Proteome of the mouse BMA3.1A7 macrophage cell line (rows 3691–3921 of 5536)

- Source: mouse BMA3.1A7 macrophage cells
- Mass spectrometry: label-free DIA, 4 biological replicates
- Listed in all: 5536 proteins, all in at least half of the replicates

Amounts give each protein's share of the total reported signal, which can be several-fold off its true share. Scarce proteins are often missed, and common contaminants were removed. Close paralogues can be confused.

gene	accession	protein name	amount (ppm)	seen in
Chek1	O35280	Serine/threonine-protein kinase Chk1	8.9	4/4
Zwilch	Q8R060	Protein zwilch homolog	8.9	4/4
Brat1	Q8C3R1	Integrator complex assembly factor BRAT1	8.9	4/4
Slc15a4	Q91W98	Solute carrier family 15 member 4	8.9	4/4
Gsk3a	Q2NL51	Glycogen synthase kinase-3 alpha	8.9	4/4
Ormdl2	Q9CQZ0	ORM1-like protein 2	8.9	4/4
Sntb1	Q99L88	Beta-1-syntrophin	8.9	4/4
Hdhd5	Q91WM2	Haloacid dehalogenase-like hydrolase domain-containing 5	8.9	4/4
Ank2	Q8C8R3	Ankyrin-2	8.9	4/4
Slc12a6	Q924N4	Solute carrier family 12 member 6	8.9	4/4
Cops7b	Q8BV13	COP9 signalosome complex subunit 7b	8.9	4/4
Med4	Q9CQA5	Mediator of RNA polymerase II transcription subunit 4	8.8	4/4
Calcoco1	Q8CGU1	Calcium-binding and coiled-coil domain-containing protein 1	8.8	4/4
Blnk	Q9QUN3	B-cell linker protein	8.8	4/4
Pcyox1	Q9CQF9	Prenylcysteine oxidase 1	8.8	4/4
Mrpl57	Q9CQF8	Large ribosomal subunit protein mL63	8.8	4/4
Atf7ip	Q7TT18	Activating transcription factor 7-interacting protein 1	8.8	3/4
Bbc3	Q99ML1	Bcl-2-binding component 3	8.8	3/4
Arfgef1	G3X9K3	Brefeldin A-inhibited guanine nucleotide-exchange protein 1	8.8	4/4
Rfx1	P48377	MHC class II regulatory factor RFX1	8.8	4/4
Dnajc10	Q9DC23	DnaJ homolog subfamily C member 10	8.7	4/4
Trrap	Q80YV3	Transformation/transcription domain-associated protein	8.7	4/4
Nhlrc2	Q8BZW8	NHL repeat-containing protein 2	8.7	4/4
Abi3	Q8BYZ1	ABI gene family member 3	8.7	4/4
L2hgdh	Q91YP0	L-2-hydroxyglutarate dehydrogenase, mitochondrial	8.7	4/4
Smarcad1	Q04692	SWI/SNF-related matrix-associated actin-dependent regulator of chromatin subfamily A containing DEAD/H box 1	8.7	4/4
Trub1	Q8C0D0	Pseudouridylate synthase TRUB1	8.7	4/4
Med22	Q62276	Mediator of RNA polymerase II transcription subunit 22	8.7	4/4
Mpp1	P70290	55 kDa erythrocyte membrane protein	8.7	4/4
Lamtor2	Q9JHS3	Ragulator complex protein LAMTOR2	8.7	4/4
Nsd2	Q8BVE8	Histone-lysine N-methyltransferase NSD2	8.7	4/4
Cactin	Q9CS00	Splicing factor Cactin	8.7	4/4
Slc4a2	P13808	Anion exchange protein 2	8.6	4/4
Ncapg2	Q6DFV1	Condensin-2 complex subunit G2	8.6	4/4
Foxk2	Q3UCQ1	Forkhead box protein K2	8.6	4/4
Golga3	P55937	Golgin subfamily A member 3	8.6	4/4
Clcn7	O70496	H(+)/Cl(-) exchange transporter 7	8.6	4/4
Ube4a	E9Q735	Ubiquitin conjugation factor E4 A	8.6	4/4
Slc12a9	Q99MR3	Solute carrier family 12 member 9	8.6	4/4
Pagr1a	Q99L02	PAXIP1-associated glutamate-rich protein 1A	8.6	4/4
Ydjc	Q14BV6	Carbohydrate deacetylase	8.6	4/4
Micall2	Q3TN34	MICAL-like protein 2	8.6	4/4
Rbfa	Q6P3B9	Putative ribosome-binding factor A, mitochondrial	8.6	4/4
Telo2	Q9DC40	Telomere length regulation protein TEL2 homolog	8.6	4/4
Scamp1	Q8K021	Secretory carrier-associated membrane protein 1	8.6	4/4
Tdrd3	Q91W18	Tudor domain-containing protein 3	8.6	4/4
Q5XFZ0	Q5XFZ0	UPF0711 protein C18orf21 homolog	8.6	4/4
Appl1	Q8K3H0	DCC-interacting protein 13-alpha	8.6	4/4
Maea	Q4VC33	E3 ubiquitin-protein transferase MAEA	8.6	4/4
Bles03	Q8VD62	UPF0696 protein C11orf68 homolog	8.5	4/4
Ccnk	O88874	Cyclin-K	8.5	4/4
Cog4	Q8R1U1	Conserved oligomeric Golgi complex subunit 4	8.5	4/4
Tyw1	Q8BJM7	S-adenosyl-L-methionine-dependent tRNA 4-demethylwyosine synthase TYW1	8.5	4/4
Abhd5	Q9DBL9	1-acylglycerol-3-phosphate O-acyltransferase ABHD5	8.5	4/4
Ercc3	P49135	General transcription and DNA repair factor IIH helicase/translocase subunit XPB	8.5	4/4
Herc4	Q6PAV2	Probable E3 ubiquitin-protein ligase HERC4	8.5	4/4
Cdc123	Q8CII2	Translation initiation factor eIF2 assembly protein	8.5	4/4
Eif4g3	Q80XI3	Eukaryotic translation initiation factor 4 gamma 3	8.5	4/4
Polr2h	Q923G2	DNA-directed RNA polymerases I, II, and III subunit RPABC3	8.5	4/4
Tln2	Q71LX4	Talin-2	8.5	4/4
Exosc3	Q7TQK4	Exosome complex component RRP40	8.5	4/4
Lrch1	P62046	Leucine-rich repeat and calponin homology domain-containing protein 1	8.5	4/4
Ublcp1	Q8BGR9	Ubiquitin-like domain-containing CTD phosphatase 1	8.5	4/4
Qrsl1	Q9CZN8	Glutamyl-tRNA(Gln) amidotransferase subunit A, mitochondrial	8.5	4/4
Txn2	P97493	Thioredoxin, mitochondrial	8.5	4/4
Reep6	Q9JM62	Receptor expression-enhancing protein 6	8.4	4/4
Man2c1	Q91W89	Alpha-mannosidase 2C1	8.4	4/4
Mpdu1	Q9R0Q9	Mannose-P-dolichol utilization defect 1 protein	8.4	4/4
Chchd2	Q9D1L0	Coiled-coil-helix-coiled-coil-helix domain-containing protein 2	8.4	3/4
Rbbp9	O88851	Serine hydrolase RBBP9	8.4	3/4
Dsn1	Q9CYC5	Kinetochore-associated protein DSN1 homolog	8.4	4/4
Rdh13	Q8CEE7	Retinol dehydrogenase 13	8.4	4/4
Pik3r1	P26450	Phosphatidylinositol 3-kinase regulatory subunit alpha	8.4	4/4
Cox19	Q8K0C8	Cytochrome c oxidase assembly protein COX19	8.4	4/4
Ppp2r5e	Q61151	Serine/threonine-protein phosphatase 2A 56 kDa regulatory subunit epsilon isoform	8.4	4/4
Abcb1b/Abcb1a	P06795	ATP-dependent translocase ABCB1	8.4	4/4
Arl1	P61211	ADP-ribosylation factor-like protein 1	8.4	4/4
Zc2hc1a	Q8BJH1	Zinc finger C2HC domain-containing protein 1A	8.4	4/4
Aldh4a1	Q8CHT0	Delta-1-pyrroline-5-carboxylate dehydrogenase, mitochondrial	8.4	4/4
Ptgr3	Q8BGC4	Prostaglandin reductase-3	8.4	4/4
Exoc2	Q9D4H1	Exocyst complex component 2	8.4	4/4
Mdp1	Q9D967	Magnesium-dependent phosphatase 1	8.3	4/4
Znf687	Q9D2D7	Zinc finger protein 687	8.3	4/4
Opa3	Q505D7	Optic atrophy 3 protein homolog	8.3	4/4
Pls3	Q99K51	Plastin-3	8.3	4/4
Fuca1	Q99LJ1	Tissue alpha-L-fucosidase	8.3	4/4
Ttc4	Q8R3H9	Tetratricopeptide repeat protein 4	8.3	4/4
Coil	Q5SU73	Coilin	8.3	4/4
Kif22	Q3V300	Kinesin-like protein KIF22	8.3	4/4
Slc37a2	Q9WU81	Glucose-6-phosphate exchanger SLC37A2	8.3	4/4
Irag2	Q60664	Inositol 1,4,5-triphosphate receptor associated 2	8.3	4/4
Paat	Q9D2Q3	ATPase PAAT	8.3	4/4
Cgas	Q8C6L5	Cyclic GMP-AMP synthase	8.3	4/4
Mrgbp	Q9DAT2	MRG/MORF4L-binding protein	8.3	4/4
Nudcd1	Q6PIP5	NudC domain-containing protein 1	8.3	4/4
Rabl6	Q5U3K5	Rab-like protein 6	8.3	4/4
Mlh1	Q9JK91	DNA mismatch repair protein Mlh1	8.3	4/4
Cd72	P21855	B-cell differentiation antigen CD72	8.2	4/4
Cntrl	A2AL36	Centriolin	8.2	4/4
Pon2	Q62086	Serum paraoxonase/arylesterase 2	8.2	4/4
Chka	O54804	Choline kinase alpha	8.2	4/4
Camk2g	Q923T9	Calcium/calmodulin-dependent protein kinase type II subunit gamma	8.2	4/4
Ppp2r5c	Q60996	Serine/threonine-protein phosphatase 2A 56 kDa regulatory subunit gamma isoform	8.2	4/4
Pip5k1a	P70182	Phosphatidylinositol 4-phosphate 5-kinase type-1 alpha	8.2	4/4
Inpp5b	Q8K337	Type II inositol 1,4,5-trisphosphate 5-phosphatase	8.2	4/4
Mapk7	Q9WVS8	Mitogen-activated protein kinase 7	8.2	4/4
Fnbp4	Q6ZQ03	Formin-binding protein 4	8.2	4/4
Rabep1	O35551	Rab GTPase-binding effector protein 1	8.2	4/4
Eif4enif1	Q9EST3	Eukaryotic translation initiation factor 4E transporter	8.2	4/4
Unk	Q8BL48	RING finger protein unkempt homolog	8.2	4/4
Lrrc25	Q8K1T1	Leucine-rich repeat-containing protein 25	8.2	4/4
Smad5	P97454	Mothers against decapentaplegic homolog 5	8.1	4/4
Ints11	Q9CWS4	Integrator complex subunit 11	8.1	4/4
Ttc5	Q99LG4	Tetratricopeptide repeat protein 5	8.1	4/4
Cep250	Q60952	Centrosome-associated protein CEP250	8.1	4/4
Arl2bp	Q9D385	ADP-ribosylation factor-like protein 2-binding protein	8.1	4/4
Spryd4	Q91WK1	SPRY domain-containing protein 4	8.1	4/4
Ano10	Q8BH79	Anoctamin-10	8.1	3/4
Mrps18a	Q99N85	Large ribosomal subunit protein mL66	8.1	2/4
Slc27a4	Q91VE0	Long-chain fatty acid transport protein 4	8.1	4/4
Acap2	Q6ZQK5	Arf-GAP with coiled-coil, ANK repeat and PH domain-containing protein 2	8.1	4/4
Mycbp2	Q7TPH6	E3 ubiquitin-protein ligase MYCBP2	8.1	4/4
Gatd1	Q8BFQ8	Glutamine amidotransferase-like class 1 domain-containing protein 1	8.1	4/4
Ncor1	Q60974	Nuclear receptor corepressor 1	8.1	4/4
Zdhhc20	Q5Y5T1	Palmitoyltransferase ZDHHC20	8.1	3/4
Dnajb12	Q9QYI4	DnaJ homolog subfamily B member 12	8.1	4/4
Upf2	A2AT37	Regulator of nonsense transcripts 2	8	4/4
Mcee	Q9D1I5	Methylmalonyl-CoA epimerase, mitochondrial	8	4/4
Bag5	Q8CI32	BAG family molecular chaperone regulator 5	8	4/4
Mrpl35	Q9CQL6	Large ribosomal subunit protein bL35m	8	4/4
Ubac2	Q8R1K1	Ubiquitin-associated domain-containing protein 2	8	4/4
Unc119b	Q8C4B4	Protein unc-119 homolog B	8	4/4
Cxxc1	Q9CWW7	CXXC-type zinc finger protein 1	8	4/4
Bbx	Q8VBW5	HMG box transcription factor BBX	8	4/4
Otud7b	B2RUR8	OTU domain-containing protein 7B	8	4/4
Lipt1	Q8VCM4	Lipoyl amidotransferase LIPT1, mitochondrial	8	4/4
Mettl17	Q3U2U7	Ribosome assembly protein METTL17, mitochondrial	8	4/4
Ly9	Q01965	T-lymphocyte surface antigen Ly-9	8	4/4
Phf14	Q9D4H9	PHD finger protein 14	8	4/4
Ndufs6	P52503	NADH dehydrogenase [ubiquinone] iron-sulfur protein 6, mitochondrial	8	4/4
Ints7	Q7TQK1	Integrator complex subunit 7	8	4/4
Q91V76	Q91V76	Ester hydrolase C11orf54 homolog	8	4/4
Zmym4	A2A791	Zinc finger MYM-type protein 4	7.9	4/4
Cenpc	P49452	Centromere protein C	7.9	4/4
Amfr	Q9R049	E3 ubiquitin-protein ligase AMFR	7.9	4/4
Vps37c	Q8R105	Vacuolar protein sorting-associated protein 37C	7.9	4/4
Scyl2	Q8CFE4	SCY1-like protein 2	7.9	4/4
Hectd1	Q69ZR2	E3 ubiquitin-protein ligase HECTD1	7.9	4/4
Metap1d	Q9CPW9	Methionine aminopeptidase 1D, mitochondrial	7.9	4/4
Spart	Q8R1X6	Spartin	7.9	4/4
Bloc1s3	Q5U5M8	Biogenesis of lysosome-related organelles complex 1 subunit 3	7.9	3/4
Arid3a	Q62431	AT-rich interactive domain-containing protein 3A	7.9	4/4
Ndc80	Q9D0F1	Kinetochore protein NDC80 homolog	7.9	3/4
Cul4a	Q3TCH7	Cullin-4A	7.8	4/4
Myo5b/Myo5a	P21271	Unconventional myosin-Vb	7.8	4/4
Ehmt2	Q9Z148	Histone-lysine N-methyltransferase EHMT2	7.8	4/4
Rab4b	Q91ZR1	Ras-related protein Rab-4B	7.8	4/4
Wwp2	Q9DBH0	NEDD4-like E3 ubiquitin-protein ligase WWP2	7.8	4/4
Nol12	Q8BG17	Nucleolar protein 12	7.8	4/4
Chd1l	Q9CXF7	Chromodomain-helicase-DNA-binding protein 1-like	7.8	4/4
Polr3k	Q9CQZ7	DNA-directed RNA polymerase III subunit RPC10	7.8	4/4
Ube2s	Q921J4	Ubiquitin-conjugating enzyme E2 S	7.8	4/4
Rsrc1	Q9DBU6	Serine/Arginine-related protein 53	7.8	4/4
Cog6	Q8R3I3	Conserved oligomeric Golgi complex subunit 6	7.8	4/4
Vars2	Q3U2A8	Valine--tRNA ligase, mitochondrial	7.8	4/4
Mettl3	Q8C3P7	N(6)-adenosine-methyltransferase catalytic subunit METTL3	7.8	4/4
Ergic3	Q9CQE7	Endoplasmic reticulum-Golgi intermediate compartment protein 3	7.8	4/4
Atg16l1	Q8C0J2	Autophagy-related protein 16-1	7.8	4/4
Nfia	Q02780	Nuclear factor 1 A-type	7.8	4/4
Ankrd52	Q8BTI7	Serine/threonine-protein phosphatase 6 regulatory ankyrin repeat subunit C	7.8	4/4
Uimc1	Q5U5Q9	BRCA1-A complex subunit RAP80	7.8	4/4
Tmem185b	Q8R3R5	Transmembrane protein 185B	7.8	4/4
Naa30	Q8CES0	N-alpha-acetyltransferase 30	7.8	4/4
Akap13	E9Q394	A-kinase anchor protein 13	7.8	4/4
Wdfy3	Q6VNB8	WD repeat and FYVE domain-containing protein 3	7.7	4/4
Klrg2	Q3UM83	Killer cell lectin-like receptor subfamily G member 2	7.7	4/4
Gabarapl1	Q8R3R8	Gamma-aminobutyric acid receptor-associated protein-like 1	7.7	4/4
Nudt2	P56380	Bis(5'-nucleosyl)-tetraphosphatase [asymmetrical]	7.7	4/4
Chmp7	Q8R1T1	Charged multivesicular body protein 7	7.7	4/4
Pmf1	Q9CPV5	Polyamine-modulated factor 1	7.7	4/4
Aldh3b1	Q80VQ0	Aldehyde dehydrogenase family 3 member B1	7.7	4/4
Tk1	P04184	Thymidine kinase, cytosolic	7.7	2/4
Nktr	P30415	NK-tumor recognition protein	7.7	4/4
Elavl4	Q61701	ELAV-like protein 4	7.7	4/4
Nedd4l	Q8CFI0	E3 ubiquitin-protein ligase NEDD4-like	7.7	4/4
Cog2	Q921L5	Conserved oligomeric Golgi complex subunit 2	7.7	4/4
Ugdh	O70475	UDP-glucose 6-dehydrogenase	7.7	4/4
Ube2j1	Q9JJZ4	Ubiquitin-conjugating enzyme E2 J1	7.7	4/4
Spc25	Q3UA16	Kinetochore protein Spc25	7.6	4/4
Ate1	Q9Z2A5	Arginyl-tRNA--protein transferase 1	7.6	4/4
Ints10	Q8K2A7	Integrator complex subunit 10	7.6	4/4
Cdk13	Q69ZA1	Cyclin-dependent kinase 13	7.6	4/4
Sik3	Q6P4S6	Serine/threonine-protein kinase SIK3	7.6	4/4
Tmtc3	Q8BRH0	Protein O-mannosyl-transferase TMTC3	7.6	4/4
Timeless	Q9R1X4	Protein timeless homolog	7.6	4/4
Selenok	Q9JLJ1	Selenoprotein K	7.6	4/4
Mtr	A6H5Y3	Methionine synthase	7.6	4/4
Vps13a	Q5H8C4	Intermembrane lipid transfer protein VPS13A	7.6	4/4
Pdlim7	Q3TJD7	PDZ and LIM domain protein 7	7.6	4/4
Cog8	Q9JJA2	Conserved oligomeric Golgi complex subunit 8	7.6	4/4
Slc15a3	Q8BPX9	Solute carrier family 15 member 3	7.6	4/4
Cir1	Q9DA19	Corepressor interacting with RBPJ 1	7.6	4/4
Ankrd40	Q5SUE8	Ankyrin repeat domain-containing protein 40	7.6	3/4
Lrif1	Q8CDD9	Ligand-dependent nuclear receptor-interacting factor 1	7.6	4/4
Slc44a2	Q8BY89	Choline transporter-like protein 2	7.5	4/4
Plaur	P35456	Urokinase plasminogen activator surface receptor	7.5	4/4
Ntan1	Q64311	Protein N-terminal asparagine amidohydrolase	7.5	4/4
Rgs19	Q9CX84	Regulator of G-protein signaling 19	7.5	4/4
Taf4b	G5E8Z2	Transcription initiation factor TFIID subunit 4B	7.5	4/4
Erbin	Q80TH2	Erbin	7.5	4/4
Tmem245	B1AZA5	Transmembrane protein 245	7.5	3/4
Suds3	Q8BR65	Sin3 histone deacetylase corepressor complex component SDS3	7.5	4/4
Trabd	Q99JY4	TraB domain-containing protein	7.5	4/4
Pofut2	Q8VHI3	GDP-fucose protein O-fucosyltransferase 2	7.5	4/4
Antkmt	Q501J2	Adenine nucleotide translocase lysine N-methyltransferase	7.5	4/4
Isca2	Q9DCB8	Iron-sulfur cluster assembly 2 homolog, mitochondrial	7.5	3/4
Erlin1	Q91X78	Erlin-1	7.5	4/4
Speg	Q62407	Striated muscle-specific serine/threonine-protein kinase	7.5	4/4
Polb	Q8K409	DNA polymerase beta	7.5	4/4
Kras	P32883	GTPase KRas	7.5	4/4
Csnk1e	Q9JMK2	Casein kinase I isoform epsilon	7.5	4/4
Plcb2	A3KGF7	1-phosphatidylinositol 4,5-bisphosphate phosphodiesterase beta-2	7.5	4/4
Sqle	P52019	Squalene monooxygenase	7.5	4/4
Dnm3	Q8BZ98	Dynamin-3	7.5	4/4
Akt1	P31750	RAC-alpha serine/threonine-protein kinase	7.5	4/4
Epn1	Q80VP1	Epsin-1	7.5	4/4
Anln	Q8K298	Anillin	7.4	4/4
Nubp1	Q9R060	Cytosolic Fe-S cluster assembly factor NUBP1	7.4	4/4
Carnmt1	Q80UY1	Carnosine N-methyltransferase	7.4	4/4
Cdc42bpb	Q7TT50	Serine/threonine-protein kinase MRCK beta	7.4	4/4
Tango2	P54797	Transport and Golgi organization 2 homolog	7.4	2/4